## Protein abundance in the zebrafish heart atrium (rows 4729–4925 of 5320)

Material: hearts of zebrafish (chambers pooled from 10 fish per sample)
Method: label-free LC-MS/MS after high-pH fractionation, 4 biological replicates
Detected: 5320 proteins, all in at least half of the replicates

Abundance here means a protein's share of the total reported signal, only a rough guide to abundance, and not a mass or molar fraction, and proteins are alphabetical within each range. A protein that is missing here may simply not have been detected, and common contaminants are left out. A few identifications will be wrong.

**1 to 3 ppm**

| symbol | protein name |
| --- | --- |
| abcg2c | ATP-binding cassette, sub-family G (WHITE), member 2c |
| acap2 | ArfGAP with coiled-coil, ankyrin repeat and PH domains 2 |
| acot8 | acyl-CoA thioesterase 8 |
| agpat2 | 1-acylglycerol-3-phosphate O-acyltransferase 2 (lysophosphatidic acid acyltransferase, beta) |
| ahcyl1 | S-adenosylhomocysteine hydrolase-like 1 |
| aida | Axin interactor, dorsalization-associated protein |
| arhgap12b | Rho GTPase activating protein 12b |
| arhgef12 | Rho guanine nucleotide exchange factor (GEF) 12b |
| arhgef6 | Rac/Cdc42 guanine nucleotide exchange factor (GEF) 6 |
| arrdc1b | arrestin domain containing 1b |
| arsa | arylsulfatase A |
| ARSB | arylsulfatase B |
| atp11c | ATPase, Class VI, type 11C |
| atp7a | ATPase, Cu++ transporting, alpha polypeptide |
| b4galt7 | xylosylprotein beta 1,4-galactosyltransferase, polypeptide 7 (galactosyltransferase I) |
| babam1 | BRISC and BRCA1-A complex member 1 |
| baxa | bcl2-associated X protein, a |
| C1H11orf73 | chromosome 11 open reading frame 73 |
| cacna1g | calcium channel, voltage-dependent, T type, alpha 1G subunit |
| camk2d1 | calcium/calmodulin-dependent protein kinase (CaM kinase) II delta 1 |
| casp3b | caspase 3, apoptosis-related cysteine protease b |
| casp6l1 | caspase 6, apoptosis-related cysteine peptidase, like 1 |
| cdipt | CDP-diacylglycerol--inositol 3-phosphatidyltransferase (phosphatidylinositol synthase) |
| cdk9 | cyclin-dependent kinase 9 (CDC2-related kinase) |
| ciz1a | cdkn1a interacting zinc finger protein 1a |
| cnot6a | CCR4-NOT transcription complex, subunit 6 |
| commd1 | copper metabolism (Murr1) domain containing 1 |
| cpa5 | carboxypeptidase A5 |
| cryabb | crystallin, alpha B, b |
| ctsz | cathepsin Z |
| cuedc1b | CUE domain containing 1b |
| cybc1 | Cytochrome b-245 chaperone 1 homolog |
| cyp1c1 | cytochrome P450, family 1, subfamily C, polypeptide 1 |
| cyp20a1 | cytochrome P450, family 20, subfamily A, polypeptide 1 |
| dffa | DNA fragmentation factor, alpha polypeptide |
| dlgap4a | discs, large (Drosophila) homolog-associated protein 4a |
| dnajb12a | DnaJ (Hsp40) homolog, subfamily B, member 12a |
| dnajc1 | DnaJ (Hsp40) homolog, subfamily C, member 1 |
| dock9 | dedicator of cytokinesis 9 |
| dusp23b | dual specificity phosphatase 23 |
| echdc1 | enoyl Coenzyme A hydratase domain containing 1 |
| ecscr | endothelial cell-specific chemotaxis regulator |
| eif2c4 | argonaute RISC catalytic component 4 |
| eif4g2a | eukaryotic translation initiation factor 4, gamma 2a |
| elmo3 | engulfment and cell motility 3 |
| elp2 | elongation protein 2 homolog (S. cerevisiae) |
| emc3 | ER membrane protein complex subunit 3 |
| ENSDARG00000061570 | Dmx-like 2 |
| ENSDARG00000089850 | myomesin 2 |
| ENSDARG00000091075 | HGH1 homolog (S. cerevisiae) |
| ENSDARG00000096339 | agrin |
| epb41l3a | Uncharacterized protein |
| evi5b | ecotropic viral integration site 5b |
| exoc6 | exocyst complex component 6 |
| gde1 | glycerophosphodiester phosphodiesterase 1 |
| gfer | growth factor, augmenter of liver regeneration (ERV1 homolog, S. cerevisiae) |
| gnai2b | guanine nucleotide binding protein (G protein), alpha inhibiting activity polypeptide 2b |
| gpn1 | GPN-loop GTPase 1 |
| gstt1a | glutathione S-transferase theta 1a |
| hax1 | HCLS1 associated protein X-1 |
| hspbp1 | HSPA (heat shock 70kDa) binding protein, cytoplasmic cochaperone 1 |
| IL16 | Uncharacterized protein |
| itsn2b | intersectin 2b |
| kat7b | K(lysine) acetyltransferase 7 |
| kcmf1 | E3 ubiquitin-protein ligase KCMF1 |
| kmt2d | lysine (K)-specific methyltransferase 2D |
| lamtor4 | Ragulator complex protein LAMTOR4 |
| lias | lipoic acid synthetase |
| lima1 | LIM domain and actin binding 1 |
| LOC565649 | FYVE and coiled-coil domain containing 1a |
| marcksb | myristoylated alanine rich protein kinase C substrate b |
| mat1a | methionine adenosyltransferase I, alpha |
| mbnl1 | muscleblind-like (Drosophila) |
| mcm2 | MCM2 minichromosome maintenance deficient 2, mitotin (S. cerevisiae) |
| meis1a | myeloid ecotropic viral integration site 4.1a |
| metap1d | methionyl aminopeptidase type 1D (mitochondrial) |
| MON2 | MON2 homolog (S. cerevisiae) |
| mpv17 | Mitochondrial inner membrane protein Mpv17 |
| mtmr8 | Phosphatidylinositol-3,5-bisphosphate 3-phosphatase MTMR8 |
| mtrfr | Mitochondrial translation release factor in rescue |
| mul1a | Mitochondrial ubiquitin ligase activator of nfkb 1-A |
| naglu | N-acetylglucosaminidase, alpha |
| nceh1a | neutral cholesterol ester hydrolase 1a |
| nceh1b.1 | neutral cholesterol ester hydrolase 1b |
| ndrg3a | N-myc downstream regulated family member 3a |
| nfya | nuclear transcription factor Y, alpha |
| nop2 | NOP2 nucleolar protein homolog (yeast) |
| nudt1 | Oxidized purine nucleoside triphosphate hydrolase |
| nup160 | nucleoporin 160 |
| nxf1 | nuclear RNA export factor 1 |
| olfml2a | olfactomedin-like 2A |
| orai1a | ORAI calcium release-activated calcium modulator 1 |
| pacsin3 | protein kinase C and casein kinase substrate in neurons 3 |
| pigs | phosphatidylinositol glycan anchor biosynthesis, class S |
| pip4k2ab | phosphatidylinositol-5-phosphate 4-kinase, type II, alpha b |
| pisd | phosphatidylserine decarboxylase |
| plcg1 | phospholipase C, gamma 1 |
| polr1a | polymerase (RNA) I polypeptide A |
| pou2f2a | POU domain, class 2, transcription factor 2a |
| ppp1r12c | protein phosphatase 1, regulatory subunit 12C |
| ppp1r37 | protein phosphatase 1, regulatory subunit 37 |
| pqbp1 | polyglutamine binding protein 1 |
| ptpn2a | protein tyrosine phosphatase, non-receptor type 2, a |
| ptpn2b | protein tyrosine phosphatase, non-receptor type 2, b |
| ptprmb | protein tyrosine phosphatase, receptor type, M, b |
| ranbp9 | RAN binding protein 9 |
| rasa1a | RAS p21 protein activator 1a |
| rcn2 | reticulocalbin 2 |
| rilpl1 | Rab interacting lysosomal protein-like 1 |
| rnf2 | ring finger protein 2 |
| RNF31 | Uncharacterized protein |
| rps6ka5 | ribosomal protein S6 kinase, 90kDa, polypeptide 5 |
| rufy1 | RUN and FYVE domain containing 1 |
| rxrba | retinoid x receptor, beta a |
| sdr16c5b | short chain dehydrogenase/reductase family 16C, member 5b |
| si:ch211-11k18.4 |  |
| si:ch211-13c6.2 |  |
| si:ch211-216l23.2 |  |
| si:ch211-71m22.1 |  |
| si:ch211-91p5.3 | chromosome X open reading frame 38 |
| si:dkey-29p10.4 | si:dkey-29p10.4 |
| snx16 | sorting nexin 16 |
| srrm2 | serine/arginine repetitive matrix 2 |
| stx18 | Syntaxin-18 |
| sult2st2 | sulfotransferase family 2, cytosolic sulfotransferase 2 |
| synpo2la | synaptopodin 2-like |
| taf6 | TAF6 RNA polymerase II, TATA box binding protein (TBP)-associated factor |
| taf9 | TAF9 RNA polymerase II, TATA box binding protein (TBP)-associated factor |
| taok1a | TAO kinase 1 |
| TATDN3 | TatD DNase domain containing 3 |
| tenm1 | teneurin transmembrane protein 1 |
| timeless | timeless homolog (Drosophila) |
| tjp1b | tight junction protein 1b |
| tma16 | translation machinery associated 16 homolog (S. cerevisiae) |
| tom1 | target of myb1 (chicken) |
| tomm40l | translocase of outer mitochondrial membrane 40 homolog, like |
| trim3a | tripartite motif-containing 3a |
| trmt6 | tRNA methyltransferase 6 homolog (S. cerevisiae) |
| tsc1a | tuberous sclerosis 1a |
| tsc2 | tuberous sclerosis 2 |
| tspy | testis specific protein, Y-linked 2 |
| tubgcp2 | tubulin, gamma complex associated protein 2 |
| txnipa | thioredoxin interacting protein a |
| ube2z | ubiquitin-conjugating enzyme E2Z |
| uox | urate oxidase |
| utp15 | U3 small nucleolar RNA-associated protein 15 homolog |
| utp25 | U3 small nucleolar RNA-associated protein 25 homolog |
| vav2 | vav 2 guanine nucleotide exchange factor |
| vwa2 | von Willebrand factor A domain containing 2 |
| wasf3b | WAS protein family, member 3 |
| washc1 | WASH complex subunit 1 |
| wfs1b | Wolfram syndrome 1b (wolframin) |
| wls | wntless homolog (Drosophila) |
| zgc:154075 |  |
| zgc:77702 | ribosomal protein S17 |

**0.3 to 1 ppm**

| gene name | protein |
| --- | --- |
| agfg1b | ArfGAP with FG repeats 1b |
| alas1 | aminolevulinate, delta-, synthetase 1 |
| alas2 | 5-aminolevulinate synthase, erythroid-specific, mitochondrial |
| apip | APAF1 interacting protein |
| cnp | 2,3-cyclic nucleotide 3 phosphodiesterase |
| cyp8b3 | cytochrome P450, family 8, subfamily B, polypeptide 3 |
| dbnla | drebrin-like a |
| desi1b | desumoylating isopeptidase 1b |
| faah | fatty acid amide hydrolase |
| FAM167B | family with sequence similarity 167, member B |
| fastk | Fas-activated serine/threonine kinase |
| gnl3 | guanine nucleotide binding protein-like 3 (nucleolar) |
| gtpbp6 | GTP binding protein 6 (putative) |
| kdm1a | lysine (K)-specific demethylase 1a |
| minpp1b | multiple inositol polyphosphate histidine phosphatase, 1b |
| mt-nd1 | NADH-ubiquinone oxidoreductase chain 1 |
| nmt2 | N-myristoyltransferase 2 |
| nsun4 | NOL1/NOP2/Sun domain family, member 4 |
| paplnb | papilin b, proteoglycan-like sulfated glycoprotein |
| pi4kb | phosphatidylinositol 4-kinase, catalytic, beta |
| pla2g4ab | phospholipase A2, group IVA (cytosolic, calcium-dependent) |
| ptpra | protein tyrosine phosphatase, receptor type, A |
| rpp30 | ribonuclease P/MRP 30 subunit |
| rrbp1b | ribosome binding protein 1 homolog b (dog) |
| samd4a | sterile alpha motif domain containing 4A |
| sap130a | Sin3A-associated protein a |
| sec24d | SEC24 family, member D (S. cerevisiae) |
| si:busm1-57f23.1 | si:busm1-57f23.1 |
| slc25a14 | solute carrier family 25 (mitochondrial carrier, brain), member 14 |
| slc25a29 | solute carrier family 25, member 29 |
| spint1a | serine peptidase inhibitor, Kunitz type 1 a |
| stx6 | syntaxin 6 |
| tax1bp1b | Tax1 (human T-cell leukemia virus type I) binding protein 1b |
| tdrd3 | tudor domain containing 3 |
| txndc9 | thioredoxin domain containing 9 |
| ugt5c1 | UDP glucuronosyltransferase 5 family, polypeptide C1 |
| usp48 | ubiquitin specific peptidase 48 |
| usp8 | ubiquitin specific peptidase 8 |
| wdr3 | WD repeat domain 3 |
| WDR77 | WD repeat domain 77 |
| zmat2 | zinc finger, matrin type 2 |
| zmp:0000000735 | Uncharacterized protein |